Homo sapiens PDLIM2 – PDZ and LIM domain protein 2 (entries 1 to 204 of 614)

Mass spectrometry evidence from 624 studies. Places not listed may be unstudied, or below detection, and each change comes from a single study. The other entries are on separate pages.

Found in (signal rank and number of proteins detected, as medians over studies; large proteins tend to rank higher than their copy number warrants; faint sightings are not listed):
- glomeruli: no. 27 of 790 (5 studies, 9 to 43)
- glomerulus: no. 41 of 1600 (6 studies, 20 to 72)
- spleen: no. 90 of 3200 (1 study)
- kidney tubules: no. 220 of 5000 (1 study)
- jejunal enterocytes: no. 340 of 6200 (1 study)
- alveoli: no. 230 of 1400 (1 study)
- bone marrow mesenchymal stromal cells: no. 470 of 4800 (2 studies, 440 to 490)
- jejunal mucosa: no. 590 of 6400 (1 study)
- small intestine epithelium: no. 220 of 890 (1 study)
- IMR-90 cells: no. 710 of 7500 (1 study)
- chorionic villus: no. 230 of 680 (1 study)
- amnion: no. 430 of 2100 (1 study)
- femoral artery: no. 580 of 3600 (1 study)
- kidney tubulointerstitium: no. 790 of 6800 (1 study)
- synovial fibroblasts: no. 610 of 4100 (2 studies, 600 to 630)
- epithelium overlying fibroblastic foci: no. 490 of 2500 (1 study)
- adrenal gland: no. 820 of 6900 (2 studies, 800 to 850)
- OECM-1 cells: no. 820 of 6700 (1 study)
- kidney cortex: no. 740 of 4600 (2 studies, 610 to 860)
- germinal vesicle oocytes: no. 860 of 6000 (1 study)
- pancreatic stellate cells: no. 360 of 1000 (1 study)
- B cells: no. 780 of 4400 (2 studies, 680 to 880)
- anterior lens capsule: no. 890 of 5500 (1 study)
- infrarenal aorta: no. 580 of 2300 (1 study)
- placenta: no. 620 of 2500 (1 study)
- carotid atherosclerotic plaque: no. 680 of 3000 (2 studies, 570 to 790)
- kidney: no. 660 of 2800 (8 studies, middle half 550 to 860)
- dental pulp stem cells: no. 820 of 4400 (1 study)
- cardiac fibroblasts: no. 710 of 3200 (2 studies, 440 to 990)
- myoblasts: no. 740 of 3400 (1 study)
- myoblasts (Homo sapiens with Zika virus): no. 740 of 3300 (1 study)
- coronary artery smooth muscle cells: no. 780 of 3600 (2 studies, 670 to 880)
- placental villi (Homo sapiens with Zika virus): no. 750 of 3200 (1 study)
- oocytes: no. 580 of 1900 (1 study)
- gingival fibroblasts (Homo sapiens with Human alphaherpesvirus 1): no. 980 of 5200 (1 study)
- placental villi: no. 780 of 3200 (1 study)
- head and neck squamous cell carcinoma tumor: no. 1300 of 9200 (1 study)
- HUVEC-CS cells: no. 1100 of 5900 (1 study)
- outer foreskin: no. 350 of 600 (1 study)
- honeycomb cyst airway: no. 870 of 3500 (1 study)
- Hs68 cells: no. 500 of 1200 (1 study)
- fibroblastic foci: no. 780 of 2700 (1 study)
- epidermis: no. 740 of 2400 (2 studies, 450 to 1000)
- jejunal enteroids: no. 1200 of 6700 (1 study)
- HMC3 cells: no. 1400 of 8100 (2 studies, 870 to 1800)
- lung: no. 840 of 3100 (9 studies, middle half 480 to 930)
- aortic smooth muscle cells: no. 1100 of 5300 (1 study)
- HGEK-16 gingival keratinocytes (Homo sapiens with Aggregatibacter aphrophilus with Aggregatibacter actinomycetemcomitans): no. 900 of 3300 (1 study)
- menstrual blood-derived mesenchymal stem cells: no. 560 of 1300 (1 study)
- osteoblasts: no. 1400 of 7100 (1 study)
- HGEK-16 gingival keratinocytes (Homo sapiens with Aggregatibacter aphrophilus): no. 940 of 3300 (1 study)
- DU145 cells: no. 1300 of 6200 (2 studies, 1100 to 1500)
- dermal fibroblasts: no. 1200 of 5300 (8 studies, middle half 850 to 1300)
- esophagus: no. 980 of 3400 (5 studies, 670 to 3000)
- bone marrow mesenchymal progenitor cells: no. 980 of 3500 (1 study)
- oral squamous cell carcinoma tissue: no. 690 of 1700 (1 study)
- small airway: no. 890 of 2600 (1 study)
- lung alveoli: no. 720 of 1700 (1 study)
- SW48 cells: no. 1000 of 3400 (1 study)
- monocytes: no. 980 of 3100 (2 studies, 900 to 1100)
- HGEK-16 gingival keratinocytes: no. 980 of 3100 (1 study)
- olfactory neuroepithelial cells: no. 960 of 2900 (1 study)
- HGEK-16 gingival keratinocytes (Homo sapiens with Aggregatibacter actinomycetemcomitans): no. 1000 of 3300 (1 study)
- intestine: no. 870 of 2400 (2 studies, 690 to 1000)
- thoracic aorta: no. 1500 of 6800 (1 study)
- memory T cells: no. 1400 of 5500 (1 study)
- SCC13 cells: no. 1200 of 4400 (1 study)
- meibomian gland carcinoma cells: no. 1100 of 3800 (1 study)
- melanoma tumor: no. 970 of 2700 (1 study)
- mesenchymal stem cells: no. 1500 of 6300 (3 studies, 640 to 3300)
- CD8+ T cells: no. 920 of 2400 (2 studies, 710 to 1100)
- mitral valve: no. 830 of 1900 (2 studies, 470 to 1200)
- PANC-1 and stellate cell co-culture: no. 900 of 2200 (1 study)
- skin fibroblasts: no. 1300 of 4100 (8 studies, middle half 1100 to 1700)
- naive T cells: no. 1400 of 5400 (1 study)
- MRC-5 cells: no. 1200 of 3600 (2 studies, 680 to 1700)
- bronchial epithelial cells (Homo sapiens with Severe acute respiratory syndrome-related coronavirus): no. 1500 of 5400 (1 study)
- metastatic pancreatic ductal adenocarcinoma tumor: no. 1700 of 7000 (1 study)
- alveolar type 2 epithelial cells: no. 1000 of 2600 (1 study)
- H226 cells: no. 1100 of 3100 (1 study)
- carotid artery: no. 960 of 2200 (1 study)
- ileal surface epithelium: no. 670 of 1100 (1 study)
- bronchial epithelial cells (Homo sapiens with Severe acute respiratory syndrome coronavirus 2): no. 1500 of 5400 (1 study)
- lung tumor: no. 1600 of 5700 (4 studies, 1000 to 2600)
- intestinal organoid monolayers (Homo sapiens with microbial community): no. 1700 of 6300 (1 study)
- metastatic tumor: no. 960 of 2100 (1 study)
- bronchial epithelial cells: no. 1600 of 5500 (1 study)
- kidney organoids: no. 1300 of 3800 (2 studies, 900 to 1700)
- skin: no. 1300 of 3600 (8 studies, middle half 840 to 1700)
- gingiva: no. 820 of 1400 (1 study)
- stratum corneum: no. 1300 of 3500 (1 study)
- cholangiocytes: no. 1900 of 7500 (1 study)
- saliva: no. 750 of 1200 (1 study)
- CD3+ T cells: no. 1200 of 3100 (1 study)
- primary hepatocytes: no. 1600 of 5400 (2 studies, 1400 to 1800)
- sputum: no. 960 of 1900 (2 studies, 900 to 1000)
- HBEC3-KT cells: no. 1500 of 4600 (1 study)
- CD4+ T cells: no. 1600 of 5300 (2 studies, 1100 to 2100)
- glioblastoma cells: no. 1900 of 7200 (3 studies, 1400 to 2100)
- SQ20B cells: no. 1300 of 3200 (1 study)
- MRC-5 cells (Homo sapiens with Simian adenovirus Y25 with Severe acute respiratory syndrome coronavirus 2): no. 1700 of 5900 (1 study)
- tonsil: no. 1600 of 5000 (1 study)
- lung airway cells: no. 860 of 1500 (1 study)
- pancreatic tumor: no. 2000 of 7600 (3 studies, 1300 to 2500)
- SNU-C5 cells (Homo sapiens with Escherichia coli): no. 2200 of 9100 (1 study)
- bone marrow stromal cells: no. 1200 of 2800 (2 studies, 680 to 1700)
- CD4+CCR6+ T cells: no. 1600 of 5000 (1 study)
- HPDE cells: no. 1100 of 2500 (1 study)
- umbilical vein endothelial cells: no. 1700 of 5600 (2 studies, 640 to 2800)
- peripheral blood mononuclear cells: no. 1800 of 5900 (5 studies, 1000 to 3400)
- hepatocytes: no. 1400 of 3800 (6 studies, 970 to 1800)
- bone marrow stromal stem cells: no. 1400 of 3700 (1 study)
- iPSC-derived macrophages: no. 1700 of 5300 (3 studies, 1400 to 1800)
- HFF-1 cells (Homo sapiens with Monkeypox virus): no. 1300 of 3000 (1 study)
- conventional CD4+ T cells: no. 1300 of 3000 (1 study)
- foreskin fibroblasts: no. 1700 of 4900 (2 studies, 1400 to 1900)
- skeletal muscle myotubes: no. 1400 of 3400 (2 studies, 1000 to 1800)
- SNU-C5 cells: no. 2200 of 8000 (1 study)
- SKM-1 cells: no. 1900 of 6000 (1 study)
- CD8+ T cell clones: no. 1300 of 2800 (1 study)
- KGN cells: no. 1600 of 4100 (3 studies, 1000 to 2300)
- liver: no. 1700 of 4800 (18 studies, middle half 1300 to 2400)
- regulatory T cells: no. 1400 of 3100 (1 study)
- SCC61 cells: no. 1400 of 3300 (1 study)
- oral squamous cell carcinoma: no. 1700 of 4600 (1 study)
- naive B cells: no. 1400 of 3300 (2 studies, 960 to 1900)
- ileum: no. 1500 of 3500 (1 study)
- esophageal epithelium: no. 1300 of 2500 (1 study)
- nasal mucosa: no. 1600 of 4000 (1 study)
- bone marrow mesenchymal stem cells: no. 1600 of 4000 (3 studies, 380 to 2200)
- luminal progenitor cells: no. 2000 of 5800 (1 study)
- SW1990 cells: no. 2200 of 7000 (1 study)
- kidney tubular epithelial cells: no. 2500 of 9200 (1 study)
- adipose-derived stem cells: no. 1500 of 3100 (1 study)
- T24 cells: no. 2000 of 6100 (2 studies, 430 to 3700)
- coronary artery endothelial cells: no. 1800 of 4800 (2 studies, 1200 to 2500)
- urine: no. 1300 of 2300 (1 study)
- aortic valve: no. 1700 of 3800 (1 study)
- MD55A3 cells: no. 2400 of 7700 (1 study)
- low-grade serous ovarian carcinoma cell lines: no. 2000 of 5500 (1 study)
- T cells: no. 1600 of 3500 (4 studies, 820 to 2000)
- skin organoid epidermis: no. 2300 of 7100 (1 study)
- intermediate monocytes: no. 1800 of 4100 (1 study)
- microglia: no. 2400 of 7200 (1 study)
- umbilical cord blood: no. 1300 of 2200 (1 study)
- articular chondrocytes: no. 2400 of 7200 (1 study)
- HFFF2 cells: no. 2300 of 6700 (1 study)
- hepatic stellate cells: no. 2300 of 6400 (1 study)
- mural thrombus: no. 1200 of 1700 (1 study)
- pancreatic stroma: no. 2100 of 5300 (1 study)
- U2OS cells: no. 2300 of 6400 (13 studies, middle half 1800 to 2600)
- MCF10A cells: no. 2400 of 6800 (4 studies, 1500 to 3500)
- cartilage chondrocytes: no. 1600 of 3100 (1 study)
- EGI-1 cells: no. 2200 of 5800 (1 study)
- ACHN cells: no. 1700 of 3400 (1 study)
- iPSC-derived microglia: no. 2300 of 6500 (1 study)
- mesangial cells: no. 2400 of 6800 (1 study)
- monocyte-derived macrophages: no. 2200 of 5700 (6 studies, 1600 to 2500)
- left ventricle myocardium: no. 1600 of 2800 (1 study)
- internal thoracic artery endothelial cells: no. 1600 of 3000 (1 study)
- U251 cells: no. 2200 of 5700 (2 studies, 1900 to 2600)
- HaCaT cells: no. 2200 of 5800 (5 studies, 1500 to 3700)
- AC16 cells (Homo sapiens with Severe acute respiratory syndrome coronavirus 2): no. 2000 of 4400 (1 study)
- SCaBER cells: no. 2200 of 5400 (1 study)
- A-498 cells: no. 2200 of 5300 (2 studies, 1700 to 2600)
- pancreatic neuroendocrine neoplasm: no. 2500 of 7000 (1 study)
- keratinocytes: no. 1900 of 4100 (6 studies, 1200 to 2800)
- astrocytes: no. 2100 of 4800 (2 studies, 1800 to 2400)
- blood neutrophils: no. 1900 of 4000 (4 studies, 1400 to 2400)
- H1299 cells: no. 2600 of 7500 (2 studies, 2400 to 2900)
- AC16 cells: no. 2400 of 6500 (2 studies, 2100 to 2800)
- neutrophils: no. 2000 of 4100 (2 studies, 1700 to 2200)
- THP-1 macrophages: no. 2200 of 5200 (6 studies, 920 to 4300)
- BEAS-2B cells: no. 2200 of 5200 (2 studies, 1200 to 3200)
- uterine fluid: no. 1500 of 2400 (1 study)
- lentoid bodies: no. 2900 of 8700 (1 study)
- THP-1 cells: no. 2300 of 5500 (12 studies, middle half 1700 to 2800)
- peripheral blood leukocytes: no. 2000 of 4100 (1 study)
- HCA2 fibroblasts: no. 1400 of 2000 (1 study)
- hepatocyte spheroids: no. 1800 of 3400 (2 studies, 1500 to 2100)
- trophoblast stem cells: no. 2200 of 5200 (2 studies, 1300 to 3200)
- LX-2 cells: no. 2700 of 7300 (2 studies, 1700 to 3600)
- blood outgrowth endothelial cells: no. 2900 of 8300 (1 study)
- KURAMOCHI cells: no. 2300 of 5100 (1 study)
- breast tumor: no. 2100 of 4500 (4 studies, 680 to 2600)
- fibroblasts (Homo sapiens with Murine respirovirus): no. 2700 of 7300 (1 study)
- HFFF-TERT fibroblasts (Homo sapiens with Vaccinia virus): no. 2700 of 6900 (2 studies, 2300 to 3100)
- Tig120 fibroblasts: no. 1900 of 3500 (1 study)
- cancer-associated fibroblasts: no. 2600 of 6700 (2 studies, 1600 to 3700)
- HFFF-TERT fibroblasts: no. 2700 of 6900 (2 studies, 2400 to 3000)
- ARPE-19 cells: no. 2600 of 6600 (2 studies, 2400 to 2900)
- tumor: no. 2600 of 6200 (1 study)
- hTERT RPE-1 cells: no. 2900 of 7800 (2 studies, 1700 to 4100)
- astrocytes (Homo sapiens with Severe acute respiratory syndrome coronavirus 2): no. 2400 of 5600 (1 study)
- paraganglioma: no. 1900 of 3500 (1 study)
- LOUCY cells: no. 2000 of 3600 (1 study)
- HFF-1 cells: no. 2300 of 4700 (4 studies, 1400 to 3400)
- meninges: no. 1900 of 3100 (1 study)
- adrenal medulla: no. 1700 of 2400 (1 study)
- fibroblasts: no. 2800 of 6800 (5 studies, 710 to 4500)
- endothelial colony forming cells: no. 3100 of 8300 (1 study)
- synovial membrane: no. 2800 of 7000 (1 study)
- MOLM-13 cells: no. 2600 of 5800 (3 studies, 2400 to 3300)
- myotubes: no. 1700 of 2500 (1 study)